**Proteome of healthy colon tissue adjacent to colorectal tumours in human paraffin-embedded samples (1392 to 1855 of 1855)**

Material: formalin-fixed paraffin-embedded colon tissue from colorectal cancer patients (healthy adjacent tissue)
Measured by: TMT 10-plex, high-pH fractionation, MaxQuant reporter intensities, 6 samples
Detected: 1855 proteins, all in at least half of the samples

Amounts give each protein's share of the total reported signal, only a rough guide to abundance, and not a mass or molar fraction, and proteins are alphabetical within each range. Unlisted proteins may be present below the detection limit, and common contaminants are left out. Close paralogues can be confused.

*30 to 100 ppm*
ADH5 [P11766]
ASAH1 [Q13510]
ATG7 [O95352]
COL5A1/COL11A1 [P20908]
CPN1 [P15169]
CUL3 [Q13618]
DCTN1 [Q14203]
EML4 [Q9HC35]
ERO1A [Q96HE7]
GOLM1 [Q8NBJ4]
GSTM1/GSTM4 [P09488]
HDGFL2 [Q7Z4V5]
HNMT [P50135]
KCTD12 [Q96CX2]
KIF2A [O00139]
MPST [P25325]
MRRF [Q96E11]
NCDN [Q9UBB6]
NT5C [Q8TCD5]
OGDHL [Q9ULD0]
PRMT5 [O14744]
PSIP1 [O75475]
STX1A [Q16623]
ZC2HC1A [Q96GY0]

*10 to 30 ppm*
ABHD14B [Q96IU4]
ACAT2 [Q9BWD1]
ACBD5 [Q5T8D3]
ACOT9 [Q9Y305]
ACTR1A [P61163]
ACYP2 [P14621]
ADAM22 [Q9P0K1]
ADD1 [P35611]
ADD3 [Q9UEY8]
AGAP3 [Q96P47]
AIMP1 [Q12904]
AIMP2 [Q13155]
AK5 [Q9Y6K8]
AKAP5 [P24588]
AKR7A2 [O43488]
ALAD [P13716]
ALCAM [Q13740]
ALDH1L1 [O75891]
AMER2 [Q8N7J2]
ANKFY1 [Q9P2R3]
ANLN [Q9NQW6]
AP1M1 [Q9BXS5]
AP3S1 [Q92572]
APOL2 [Q9BQE5]
APPL1 [Q9UKG1]
AQP1 [P29972]
ARFGAP1 [Q8N6T3]
ARFGAP2 [Q8N6H7]
ARHGEF2 [Q92974]
ARL3 [P36405]
ASL [P04424]
ASS1 [P00966]
ATAD3A [Q9NVI7]
ATL1 [Q8WXF7]
ATP2A3 [Q93084]
ATP5MK [Q96IX5]
ATP8A1 [Q9Y2Q0]
AUH [Q13825]
BCAS1 [O75363]
BCAS3 [Q9H6U6]
BCLAF1 [Q9NYF8]
BLMH [Q13867]
BPGM [P07738]
BROX [Q5VW32]
BZW1 [Q7L1Q6]
CA4 [P22748]
CACYBP [Q9HB71]
CADM3 [Q8N126]
CAMK2G [Q13555]
CAPN2 [P17655]
CARS1 [P49589]
CARS2 [Q9HA77]
CASK [O14936]
CCDC6 [Q16204]
CD163 [Q86VB7]
CD2AP [Q9Y5K6]
CD47 [Q08722]
CD63 [P08962]
CDS2 [O95674]
CEACAM6 [P40199]
CEP170 [Q5SW79]
CFD [P00746]
CFL2 [Q9Y281]
CHCHD2/CHCHD2P9 [Q9Y6H1]
CHL1 [O00533]
CHORDC1 [Q9UHD1]
CIAPIN1 [Q6FI81]
CLDN11 [O75508]
CLPB [Q9H078]
CLTB [P09497]
CNN3 [Q15417]
CNRIP1 [Q96F85]
CNTN2 [Q02246]
COL4A1 [P02462]
COMT [P21964]
COPA [P53621]
COPB2 [P35606]
COPS2 [P61201]
CORO1C [Q9ULV4]
COX4I1 [P13073]
COX5B [P10606]
CPT2 [P23786]
CRABP1 [P29762]
CRACDL [Q6NV74]
CRAT [P43155]
CSTB [P04080]
CTNND2 [Q9UQB3]
CTPS1 [P17812]
CTTN [Q14247]
CUL2 [Q13617]
CYB5R1 [Q9UHQ9]
DCLK2 [Q8N568]
DCUN1D1 [Q96GG9]
DCXR [Q7Z4W1]
DDX19A [Q9NUU7]
DDX3X/DDX3Y [O00571]
DDX6 [P26196]
DENR [O43583]
DHRS7 [Q9Y394]
DLGAP1 [O14490]
DMXL2 [Q8TDJ6]
DNAJB2 [P25686]
DNAJC5 [Q9H3Z4]
DNM1L [O00429]
DNPEP [Q9ULA0]
DST [Q03001]
DUSP3 [P51452]
ECI1 [P42126]
EHD1 [Q9H4M9]
ENDOD1 [O94919]
EPB41 [P11171]
EPDR1 [Q9UM22]
EPHA4 [P54764]
EPN1 [Q9Y6I3]
EXOC2 [Q96KP1]
EXOC5 [O00471]
FABP7 [O15540]
FAM98B/FAM98A [Q52LJ0]
FBXO2 [Q9UK22]
FERRY3 [Q9NQ89]
FHL1 [Q13642]
FLOT2 [Q14254]
FSD1 [Q9BTV5]
FTO [Q9C0B1]
FXYD6 [Q9H0Q3]
G6PD [P11413]
GAD1 [Q99259]
GAD2 [Q05329]
GALK1 [P51570]
GATM [P50440]
GET3 [O43681]
GFUS [Q13630]
GIPC1 [O14908]
GLIPR2 [Q9H4G4]
GLS [O94925]
GLTP [Q9NZD2]
GMPR2 [Q9P2T1]
GNA11 [P29992]
GNAI1 [P63096]
GPC1 [P35052]
GPD1 [P21695]
GPM6A [P51674]
GPRIN1 [Q7Z2K8]
GPS1 [Q13098]
GPX2 [P18283]
GRIA2 [P42262]
GRM2 [Q14416]
GSPT1/GSPT2 [P15170]
GSTM2 [P28161]
GTF2F1 [P35269]
H2BC17/H2BC3 [P23527]
HCFC1 [P51610]
HGS [O14964]
HMGB3 [O15347]
HPCAL1/HPCA/NCALD [P37235]
HPRT1 [P00492]
HSD17B8 [Q92506]
IARS2 [Q9NSE4]
IDH3B [O43837]
IGSF8 [Q969P0]
ILF3 [Q12906]
ILK [Q13418]
IPO5 [O00410]
IPO7 [O95373]
IQGAP2 [Q13576]
ITGB4 [P16144]
KBTBD11 [O94819]
KCNAB2 [Q13303]
KIF1A [Q12756]
KLC1 [Q07866]
KYAT1 [Q16773]
LAMA4 [Q16363]
LAMA5 [O15230]
LAMC1 [P11047]
LANCL2 [Q9NS86]
LARP1 [Q6PKG0]
LMAN1 [P49257]
LPP [Q93052]
LSAMP [Q13449]
LYPLAL1 [Q5VWZ2]
M6PR [P20645]
MACROH2A2 [Q9P0M6]
MAP1S [Q66K74]
MAP6 [Q96JE9]
MAP7 [Q14244]
MATR3 [P43243]
MBLAC2 [Q68D91]
MBNL1/MBNL2 [Q9NR56]
MCCC2 [Q9HCC0]
MINK1/MAP4K4 [Q8N4C8]
MISP [Q8IVT2]
MLF2 [Q15773]
MOG [Q16653]
MPC2 [O95563]
MRE11 [P49959]
MRPL17 [Q9NRX2]
MRPL41 [Q8IXM3]
MRPL54 [Q6P161]
MRPS22 [P82650]
MRPS26 [Q9BYN8]
MT1X/MT2A/MT1G [P80297]
MTARC2 [Q969Z3]
MTCH1 [Q9NZJ7]
MTCH2 [Q9Y6C9]
MTIF2 [P46199]
MYO18A [Q92614]
NAE1 [Q13564]
NAP1L1 [P55209]
NAP1L4 [Q99733]
NAPG [Q99747]
NDRG2 [Q9UN36]
NDUFA7 [O95182]
NDUFA8 [P51970]
NFS1 [Q9Y697]
NIBAN2 [Q96TA1]
NID1 [P14543]
NIPSNAP3B [Q9BS92]
NRAS [P01111]
NUBPL [Q8TB37]
NUDT4B/NUDT4 [A0A024RBG1]
OMG [P23515]
OXR1 [Q8N573]
OXSR1 [O95747]
PAFAH1B3 [Q15102]
PARVA [Q9NVD7]
PAWR [Q96IZ0]
PCBD1 [P61457]
PCDH1 [Q08174]
PCLO [Q9Y6V0]
PDK2 [Q15119]
PDK3 [Q15120]
PDLIM7 [Q9NR12]
PEA15 [Q15121]
PFAS [O15067]
PFKL [P17858]
PFN2 [P35080]
PGM2L1 [Q6PCE3]
PGM3 [O95394]
PGM5 [Q15124]
PHYHIPL [Q96FC7]
PIN1 [Q13526]
PITPNB [P48739]
PLPP3 [O14495]
PLS3 [P13797]
PLXNA1 [Q9UIW2]
PLXNB2 [O15031]
PMVK [Q15126]
POR [P16435]
PPCS [Q9HAB8]
PPFIA3 [O75145]
PPID [Q08752]
PPP1CA [P62136]
PPP1R9B [Q96SB3]
PPP2R5E [Q16537]
PPP3CB [P16298]
PRAF2 [O60831]
PRKACB/PRKACA [P22694]
PRKAR2B [P31323]
PRKCA [P17252]
PRKCB [P05771]
PRKCG [P05129]
PRPS1 [P60891]
PRPSAP2 [O60256]
PRRT2 [Q7Z6L0]
PSMB2 [P49721]
PSMC3 [P17980]
PSMC5 [P62195]
PTGES3 [Q15185]
PTN [P21246]
PTPN11 [Q06124]
PVR [P15151]
PYGL [P06737]
RAB12 [Q6IQ22]
RAB27B [O00194]
RAB4A [P20338]
RABGGTA [Q92696]
RAD23B [P54727]
RANBP2 [P49792]
RAP1GDS1 [P52306]
RAP2A [P10114]
RARS1 [P54136]
RBM17 [Q96I25]
RDH14 [Q9HBH5]
RDX [P35241]
RPH3A [Q9Y2J0]
RPL18A [Q02543]
S100A4 [P26447]
SAFB [Q15424]
SAMHD1 [Q9Y3Z3]
SAMM50 [Q9Y512]
SAR1A [Q9NR31]
SBF1 [O95248]
SCAMP5 [Q8TAC9]
SCCPDH [Q8NBX0]
SCFD1 [Q8WVM8]
SDHA [P31040]
SF3A1 [Q15459]
SH3KBP1 [Q96B97]
SH3PXD2B [A1X283]
SIRT5 [Q9NXA8]
SLC12A2 [P55011]
SLC16A1 [P53985]
SLC17A7 [Q9P2U7]
SLC25A1 [P53007]
SLC25A11 [Q02978]
SLC25A22 [Q9H936]
SLC44A1 [Q8WWI5]
SLC4A1 [P02730]
SLC8A2 [Q9UPR5]
SNRPC [P09234]
SNW1 [Q13573]
SNX1 [Q13596]
SNX5 [Q9Y5X3]
SORBS1 [Q9BX66]
SORT1 [Q99523]
SPON1 [Q9HCB6]
SRC [P12931]
SRCIN1 [Q9C0H9]
SRP68 [Q9UHB9]
SRRT [Q9BXP5]
SRSF9 [Q13242]
SSRP1 [Q08945]
STIM1 [Q13586]
STOM [P27105]
STXBP5 [Q5T5C0]
SULT1A4/SULT1A3/SULT1A2/… [P0DMN0]
SV2B [Q7L1I2]
SWAP70 [Q9UH65]
SYN3 [O14994]
SYNGR3 [O43761]
SYNM [O15061]
SYNPO [Q8N3V7]
SYT12 [Q8IV01]
TAGLN3 [Q9UI15]
TBC1D17 [Q9HA65]
TECR [Q9NZ01]
TFG [Q92734]
TGOLN2 [O43493]
TIMM44 [O43615]
TIMM50 [Q3ZCQ8]
TJP1 [Q07157]
TJP2 [Q9UDY2]
TM9SF4 [Q92544]
TMEM30A [Q9NV96]
TNC [P24821]
TNPO2 [O14787]
TNR [Q92752]
TOM1 [O60784]
TPP2 [P29144]
TRIM2 [Q9C040]
TRIM25 [Q14258]
TRIR [Q9BQ61]
TSFM [P43897]
U2AF1/U2AF1L4 [Q01081]
UBE2M [P61081]
UBFD1 [O14562]
UBXN6 [Q9BZV1]
UCHL1 [P09936]
UCHL5 [Q9Y5K5]
UPF1 [Q92900]
VAMP2 [P63027]
VPS16 [Q9H269]
VPS26A [O75436]
VPS50 [Q96JG6]
VTA1 [Q9NP79]
WARS1 [P23381]
WASHC2A/WASHC2C [Q641Q2]
WBP2 [Q969T9]
WDR37 [Q9Y2I8]
WDR47 [O94967]
XPO7 [Q9UIA9]
ZC3H15 [Q8WU90]
ZNF207 [O43670]

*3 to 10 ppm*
ABLIM1 [O14639]
ABLIM2 [Q6H8Q1]
ADAP1 [O75689]
AP2S1 [P53680]
APEH [P13798]
ARL6IP5 [O75915]
ARPP19/ENSA [P56211]
ATAT1 [Q5SQI0]
ATL3 [Q6DD88]
BAX [Q07812]
BSG [P35613]
CACNB4 [O00305]
CCDC93 [Q567U6]
CHMP4A [Q9BY43]
CKAP5 [Q14008]
CLIC4 [Q9Y696]
CNTNAP2 [Q9UHC6]
CYC1 [P08574]
DCTN4 [Q9UJW0]
ECM1 [Q16610]
EML2 [O95834]
FMNL2 [Q96PY5]
GAA [P10253]
GCDH [Q92947]
GMPS [P49915]
GRIPAP1 [Q4V328]
GUK1 [Q16774]
HAPLN2 [Q9GZV7]
HERC4 [Q5GLZ8]
IGSF21 [Q96ID5]
ITSN1 [Q15811]
MCCC1 [Q96RQ3]
NCSTN [Q92542]
NDUFA10 [O95299]
NDUFB3 [O43676]
NEGR1 [Q7Z3B1]
NPTN [Q9Y639]
NPTX1 [Q15818]
PACSIN2 [Q9UNF0]
PAFAH1B1 [P43034]
PALS2 [Q9NZW5]
PC [P11498]
PCCA [P05165]
PDCD10 [Q9BUL8]
PHF24 [Q9UPV7]
PRKRA [O75569]
PSMB9 [P28065]
RAB35 [Q15286]
RPL37A [P61513]
RTN4RL2 [Q86UN3]
SEC23A [Q15436]
SH3GLB2 [Q9NR46]
SLC1A4 [P43007]
SLC6A17 [Q9H1V8]
SLC8A1 [P32418]
SNX30 [Q5VWJ9]
SNX4 [O95219]
SYNGR1 [O43759]
SYT7 [O43581]
THRAP3 [Q9Y2W1]
THUMPD1 [Q9NXG2]
TNS1 [Q9HBL0]
TXLNA [P40222]
UBA3 [Q8TBC4]
XPO1 [O14980]

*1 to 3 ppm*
PDCD6 [O75340]
RHOC [P08134]